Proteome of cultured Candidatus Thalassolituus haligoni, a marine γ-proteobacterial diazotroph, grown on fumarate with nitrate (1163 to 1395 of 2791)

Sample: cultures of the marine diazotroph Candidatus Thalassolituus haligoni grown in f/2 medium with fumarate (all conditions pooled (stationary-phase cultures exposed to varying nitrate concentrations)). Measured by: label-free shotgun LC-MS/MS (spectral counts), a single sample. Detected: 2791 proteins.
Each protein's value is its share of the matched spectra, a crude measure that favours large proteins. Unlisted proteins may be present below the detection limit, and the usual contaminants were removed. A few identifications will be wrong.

peg2873 Serine/threonine protein phosphatase (EC 3.1.3.16): 0.022%
peg1365 Cold shock protein CspA: 0.022%
peg1147 Coproporphyrinogen III oxidase and related Fe-S oxidoreductases: 0.022%
peg3037 Methylthioribose-1-phosphate isomerase (EC 5.3.1.23): 0.022%
peg104 hypothetical protein: 0.022%
peg2034 Heavy metal RND efflux outer membrane protein, CzcC family: 0.022%
peg1195 Serine phosphatase RsbU, regulator of sigma subunit / Serine-protein kinase RsbW (EC 2.7.11.1): 0.022%
peg2999 Ferredoxin-dependent glutamate synthase (EC 1.4.7.1): 0.022%
peg2419 DNA helicase: 0.022%
peg917 YihE protein, required for LPS synthesis: 0.022%
peg875 hypothetical protein: 0.022%
peg3882 Outer membrane lipoprotein omp16 precursor: 0.022%
peg1024 Multidrug resistance protein A: 0.022%
peg775 Aldehyde dehydrogenase (EC 1.2.1.3): 0.022%
peg2567 Phosphoribosylaminoimidazole carboxylase catalytic subunit (EC 4.1.1.21): 0.022%
peg112 RNA polymerase sigma factor RpoH: 0.022%
peg2890 Probable transmembrane protein: 0.022%
peg1229 FIG060670: Protein of unknown function DUF924: 0.022%
peg3323 Glutathione S-transferase, omega (EC 2.5.1.18): 0.022%
peg480 Flavodoxin reductases (ferredoxin-NADPH reductases) family 1: 0.022%
peg1701 hypothetical protein: 0.022%
peg914 FIG067310: hypothetical protein: 0.022%
peg301 Type I restriction-modification system, specificity subunit S (EC 3.1.21.3): 0.022%
peg1129 Ferredoxin--NADP(+) reductase (EC 1.18.1.2): 0.022%
peg258 Beta-lactamase related protein: 0.022%
peg243 Hypothetical metal-binding enzyme, YcbL homolog: 0.022%
peg840 sigma54 specific transcriptional regulator, Fis family: 0.022%
peg1549 ABC transporter, periplasmic spermidine putrescine-binding protein PotD (TC 3.A.1.11.1): 0.022%
peg2279 FIG024746: hypothetical protein: 0.022%
peg1422 hypothetical protein: 0.022%
peg930 S-adenosylmethionine decarboxylase proenzyme (EC 4.1.1.50), prokaryotic class 1A: 0.022%
peg1651 putative exported protein: 0.021%
peg661 Chromosome (plasmid) partitioning protein ParA / Sporulation initiation inhibitor protein Soj: 0.021%
peg1501 Transcription elongation factor GreB: 0.021%
peg3846 Isoquinoline 1-oxidoreductase beta subunit (EC 1.3.99.16): 0.021%
peg3104 Homoprotocatechuate degradative operon repressor: 0.021%
peg3758 Ammonium transporter: 0.021%
peg1420 Enoyl-CoA hydratase (EC 4.2.1.17): 0.021%
peg2596 Queuosine Biosynthesis QueE Radical SAM: 0.021%
peg2726 Cell division protein FtsI: 0.021%
peg1379 hypothetical protein: 0.021%
peg2136 probable integral membrane protein NMA1898: 0.021%
peg3870 hypothetical protein: 0.021%
peg3141 Replicative DNA helicase (EC 3.6.1.-): 0.021%
peg1400 Methionine aminopeptidase (EC 3.4.11.18): 0.021%
peg3216 D-3-phosphoglycerate dehydrogenase (EC 1.1.1.95): 0.021%
peg3402 ATP-dependent Clp protease ATP-binding subunit ClpX: 0.021%
peg2272 Cys regulon transcriptional activator CysB: 0.021%
peg2264 Esterase/lipase/thioesterase family protein: 0.021%
peg1015 Alkaline phosphatase (EC 3.1.3.1): 0.021%
peg2260 Propionate catabolism operon transcriptional regulator of GntR family [predicted]: 0.021%
peg3034 Pantoate--beta-alanine ligase (EC 6.3.2.1): 0.021%
peg338 hypothetical protein: 0.021%
peg95 hypothetical protein: 0.021%
peg3058 hypothetical protein: 0.021%
peg868 Diaminohydroxyphosphoribosylaminopyrimidine deaminase (EC 3.5.4.26) / 5-amino-6-(5-phosphoribosylamino)uracil reductase (EC 1.1.1.193): 0.021%
peg633 3-isopropylmalate dehydratase small subunit (EC 4.2.1.33): 0.021%
peg718 tRNA dimethylallyltransferase (EC 2.5.1.75): 0.021%
peg3728 Guanylate kinase (EC 2.7.4.8): 0.021%
peg3963 2-octaprenyl-6-methoxyphenol hydroxylase (EC 1.14.13.-): 0.021%
peg691 Ribosome small subunit-stimulated GTPase EngC: 0.021%
peg807 TRAP-type C4-dicarboxylate transport system, periplasmic component: 0.021%
peg498 putative restriction endonuclease: 0.021%
peg329 Xanthine dehydrogenase, iron-sulfur cluster and FAD-binding subunit A (1.17.1.4): 0.021%
peg1863 tRNA dihydrouridine synthase A: 0.021%
peg2697 Peptidyl-tRNA hydrolase (EC 3.1.1.29): 0.021%
peg795 4Fe-4S ferredoxin, iron-sulfur binding: 0.021%
peg106 diguanylate cyclase/phosphodiesterase (GGDEF & EAL domains) with PAS/PAC sensor(s): 0.021%
peg497 hypothetical protein: 0.021%
peg672 FIG01059953: hypothetical protein: 0.021%
peg3404 NifZ protein: 0.021%
peg1821 Thiopurine S-methyltransferase (EC 2.1.1.67): 0.021%
peg180 Mobile element protein: 0.021%
peg1119 Urease accessory protein UreG: 0.021%
peg616 RND efflux system, outer membrane lipoprotein, NodT family: 0.021%
peg3793 FIG003551: hypothetical protein: 0.021%
peg1487 Periplasmic/membrane protein associated with DUF414: 0.021%
peg1860 FIG039767: hypothetical protein: 0.021%
peg959 DNA-directed RNA polymerase, beta subunit/140 kD subunit: 0.021%
peg2019 hypothetical protein: 0.02%
peg2027 Osmosensitive K+ channel histidine kinase KdpD (EC 2.7.3.-): 0.02%
peg1846 Type I restriction-modification system, DNA-methyltransferase subunit M (EC 2.1.1.72): 0.02%
peg1622 Histone acetyltransferase HPA2 and related acetyltransferases: 0.02%
peg2004 Enoyl-[acyl-carrier-protein] reductase: 0.02%
peg2145 dTDP-4-dehydrorhamnose 3,5-epimerase (EC 5.1.3.13): 0.02%
peg1352 Cysteine synthase B (EC 2.5.1.47): 0.02%
peg3956: 0.02%
peg2256 2-methylaconitate cis-trans isomerase: 0.02%
peg3174 Rod shape-determining protein MreC: 0.02%
peg2896 ATPase, AAA family: 0.02%
peg969 Alcohol dehydrogenase (EC 1.1.1.1): 0.02%
peg2318 Utilization protein for unknown catechol-siderophore X: 0.02%
peg310 hypothetical protein: 0.02%
peg3422 Ferrous iron transport protein B: 0.02%
peg124 Multimodular transpeptidase-transglycosylase (EC 2.4.1.129) (EC 3.4.-.-): 0.02%
peg449 ATP binding protein: 0.02%
peg317 4-aminobutyraldehyde dehydrogenase (EC 1.2.1.19): 0.02%
peg281 Transcriptional regulator, TetR family: 0.02%
peg962 Putative formate dehydrogenase oxidoreductase protein: 0.02%
peg435 Salicylate hydroxylase (EC 1.14.13.1): 0.02%
peg246 FKBP-type peptidyl-prolyl cis-trans isomerase SlyD (EC 5.2.1.8): 0.02%
peg3640 Glutamate synthase: 0.02%
peg2108 RND efflux system, outer membrane lipoprotein, NodT: 0.02%
peg2167 Diadenosine tetraphosphate (Ap4A) hydrolase and other HIT family hydrolases: 0.02%
peg2048 UDP-glucose dehydrogenase (EC 1.1.1.22): 0.02%
peg669 Transcriptional regulator, AraC family: 0.02%
peg1987: 0.02%
peg3252 1,4-alpha-glucan (glycogen) branching enzyme, GH-13-type (EC 2.4.1.18): 0.02%
peg2138 Adenylate cyclase (EC 4.6.1.1): 0.02%
peg466 Acetyl-CoA acetyltransferase (EC 2.3.1.9) @ Beta-ketoadipyl CoA thiolase (EC 2.3.1.-): 0.02%
peg2508 Holliday junction DNA helicase RuvA: 0.019%
peg572 2-hydroxymuconic semialdehyde hydrolase (EC 3.7.1.9): 0.019%
peg3025 Aspartate aminotransferase (EC 2.6.1.1): 0.019%
peg2667 Peptidyl-prolyl cis-trans isomerase PpiB (EC 5.2.1.8): 0.019%
peg2577 Acriflavin resistance protein: 0.019%
peg1889 Alkyl hydroperoxide reductase protein C (EC 1.6.4.-): 0.019%
peg994 Adenylate cyclase (EC 4.6.1.1): 0.019%
peg2107 Membrane fusion protein of RND family multidrug efflux pump: 0.019%
peg1140 tRNA (uridine-5-oxyacetic acid methyl ester) 34 synthase: 0.019%
peg3170 FIG005080: Possible exported protein: 0.019%
peg878 Deoxyguanosinetriphosphate triphosphohydrolase (EC 3.1.5.1): 0.019%
peg772 TRAP-type C4-dicarboxylate transport system, periplasmic component: 0.019%
peg2335 FIG067310: hypothetical protein: 0.019%
peg791 Protein-L-isoaspartate O-methyltransferase (EC 2.1.1.77): 0.019%
peg653 Cytochrome c-type biogenesis protein CcmG/DsbE, thiol:disulfide oxidoreductase: 0.019%
peg3372 SSU ribosomal protein S12p (S23e): 0.019%
peg760 conserved hypothetical protein NMA0935: 0.019%
peg2841 Heat shock protein FtsJ/RrmJ @ Ribosomal RNA large subunit methyltransferase E (EC 2.1.1.-): 0.019%
peg1314 4-hydroxybutyrate:acetyl-CoA CoA transferase (EC 2.3.1.-): 0.019%
peg2023 HYPOTHETICAL 31.4 KDA PROTEIN: 0.019%
peg500 YeeC-like protein: 0.019%
peg3381 Microbial collagenase, secreted (EC 3.4.24.3): 0.019%
peg1313 Protocatechuate 4,5-dioxygenase beta chain (EC 1.13.11.8): 0.019%
peg1370 Cysteine desulfurase (EC 2.8.1.7): 0.019%
peg1945 Thiamin biosynthesis lipoprotein ApbE: 0.019%
peg1498 Polysaccharide deacetylase: 0.019%
peg3944 Adenylate cyclase (EC 4.6.1.1): 0.019%
peg1991 Heavy metal RND efflux outer membrane protein, CzcC family: 0.019%
peg247 ATP-dependent protease HslV (EC 3.4.25.-): 0.019%
peg2152 Capsular polysaccharide export system periplasmic protein KpsD: 0.019%
peg749 Uncharacterized ABC transporter, periplasmic component YrbD: 0.019%
peg3082 Carbon storage regulator: 0.019%
peg1962 Cytochrome c: 0.019%
peg2392 Ribonuclease D (EC 3.1.26.3): 0.019%
peg742 Lipopolysaccharide ABC transporter, ATP-binding protein LptB: 0.019%
peg3694 LSU ribosomal protein L28p: 0.019%
peg650 Cytochrome c-type biogenesis protein CcmD, interacts with CcmCE: 0.019%
peg1940 hypothetical protein: 0.019%
peg2342 Glyoxalase family protein: 0.019%
peg2689 Protein-N(5)-glutamine methyltransferase PrmC, methylates polypeptide chain release factors RF1 and RF2: 0.019%
peg540 Formate hydrogenlyase transcriptional activator: 0.019%
peg3658 hypothetical protein: 0.019%
peg39 Peptide deformylase (EC 3.5.1.88): 0.019%
peg1689 Dihydrofolate synthase (EC 6.3.2.12) / Folylpolyglutamate synthase (EC 6.3.2.17): 0.019%
peg1478 hypothetical protein: 0.019%
peg3110 3,4-dihydroxyphenylacetate 2,3-dioxygenase (EC 1.13.11.15): 0.019%
peg436 Transcriptional regulator, LysR family: 0.019%
peg929 OsmC/Ohr family protein: 0.019%
peg2737 Glycine cleavage system H protein: 0.018%
peg1326 FIG00952727: hypothetical protein: 0.018%
peg1463 Hypothetical nudix hydrolase YeaB: 0.018%
peg1247 Lactoylglutathione lyase (EC 4.4.1.5): 0.018%
peg2320 Aldose 1-epimerase: 0.018%
peg2948 tRNA (cytidine(34)-2'-O)-methyltransferase (EC 2.1.1.207): 0.018%
peg3905 Putative regulatory protein associated with the ectoine operon: 0.018%
peg422 Fumarylacetoacetase (EC 3.7.1.2): 0.018%
peg1966: 0.018%
peg1356 hypothetical protein: 0.018%
peg750 Uncharacterized ABC transporter, auxiliary component YrbC: 0.018%
peg217 DNA repair protein RadA: 0.018%
peg244 hypothetical protein: 0.018%
peg34 Lipid A biosynthesis lauroyl acyltransferase (EC 2.3.1.-): 0.018%
peg671 Type I restriction-modification system, specificity subunit S (EC 3.1.21.3): 0.018%
peg1338 L-aspartate oxidase (EC 1.4.3.16): 0.018%
peg2888 Copper metallochaperone, bacterial analog of Cox17 protein: 0.018%
peg2012 Glycogen phosphorylase (EC 2.4.1.1): 0.018%
peg98 Cellulose binding, type IV: 0.018%
peg1179 putative ATPase, AAA family: 0.018%
peg1295 hypothetical protein: 0.018%
peg675 Type I restriction-modification system, restriction subunit R (EC 3.1.21.3): 0.018%
peg987 hypothetical protein: 0.018%
peg1153 Oxaloacetate decarboxylase beta chain (EC 4.1.1.3): 0.018%
peg2858 dTDP-4-dehydrorhamnose 3,5-epimerase (EC 5.1.3.13): 0.018%
peg1036 Thioredoxin reductase (EC 1.8.1.9): 0.018%
peg2307 Nitric oxide -responding transcriptional regulator Dnr (Crp/Fnr family): 0.018%
peg3836 NADH dehydrogenase (EC 1.6.99.3): 0.018%
peg2788 DNA-binding domain of ModE / Molybdate-binding domain of ModE: 0.018%
peg1653 hypothetical protein: 0.018%
peg2144 dTDP-4-dehydrorhamnose reductase (EC 1.1.1.133): 0.018%
peg3751 Phosphate transport system permease protein PstA (TC 3.A.1.7.1): 0.018%
peg2545 Electron transport complex protein RnfG: 0.018%
peg586 TRAP transporter solute receptor, unknown substrate 3: 0.018%
peg3701 Deoxyuridine 5'-triphosphate nucleotidohydrolase (EC 3.6.1.23): 0.018%
peg1425 Urea carboxylase-related aminomethyltransferase (EC 2.1.2.10): 0.018%
peg620 Probable two-component sensor: 0.018%
peg3962 2-octaprenyl-3-methyl-6-methoxy-1,4-benzoquinol hydroxylase (EC 1.14.13.-): 0.018%
peg1598 Integration host factor alpha subunit: 0.018%
peg2498 Exported zinc metalloprotease YfgC precursor: 0.018%
peg3004 COG1683: Uncharacterized conserved protein / FIG143828: Hypothetical protein YbgA: 0.018%
peg739 PTS IIA-like nitrogen-regulatory protein PtsN: 0.018%
peg1581 serine/threonine protein kinase: 0.018%
peg372 Putative Holliday junction resolvase YqgF: 0.018%
peg1707 Fatty acid cis/trans isomerase: 0.018%
peg1220 hypothetical protein: 0.018%
peg1569 Adenosylmethionine-8-amino-7-oxononanoate aminotransferase (EC 2.6.1.62): 0.018%
peg1685 tRNA pseudouridine synthase A (EC 4.2.1.70): 0.018%
peg2359 Fumarylacetoacetate hydrolase family protein: 0.018%
peg1531 Predicted D-lactate dehydrogenase, Fe-S protein, FAD/FMN-containing: 0.018%
peg2494 hypothetical protein: 0.018%
peg1292 Arsenate reductase (EC 1.20.4.1): 0.018%
peg3106 3,4-dihydroxyphenylacetate 2,3-dioxygenase (EC 1.13.11.15): 0.018%
peg3302 hypothetical protein: 0.018%
peg3742 Phosphate regulon transcriptional regulatory protein PhoB (SphR): 0.018%
peg2965 2-keto-3-deoxy-D-arabino-heptulosonate-7-phosphate synthase I alpha (EC 2.5.1.54): 0.018%
peg492 FIG00954108: hypothetical protein: 0.018%
peg1151 Oxaloacetate decarboxylase gamma chain (EC 4.1.1.3): 0.018%
peg579 Dioxygenases related to 2-nitropropane dioxygenase: 0.018%
peg3703 Transcriptional regulator SlmA, TetR family: 0.018%
peg2121 Hemerythrin-like protein PA1673: 0.018%
peg1913 DNA polymerase III epsilon subunit (EC 2.7.7.7): 0.018%
peg1886 L-proline glycine betaine ABC transport system permease protein ProV (TC 3.A.1.12.1): 0.018%
peg1750 5'-methylthioadenosine phosphorylase (EC 2.4.2.28): 0.018%
peg1321 Putative bacterial haemoglobin: 0.018%
peg945 Peroxiredoxin family protein/glutaredoxin: 0.018%
peg3399 Potassium channel protein: 0.018%
peg1134 Ribulose-phosphate 3-epimerase (EC 5.1.3.1): 0.017%
peg212 hypothetical protein: 0.017%
peg3484 hypothetical protein: 0.017%
peg897 Hypothetical protein YaeJ with similarity to translation release factor: 0.017%
peg1414 Lipid-A-disaccharide synthase (EC 2.4.1.182): 0.017%
peg1992 Probable Co/Zn/Cd efflux system membrane fusion protein: 0.017%
peg150 ABC-type nitrate/sulfonate/bicarbonate transport systems, periplasmic components: 0.017%
peg1419 Sensory box/GGDEF domain protein: 0.017%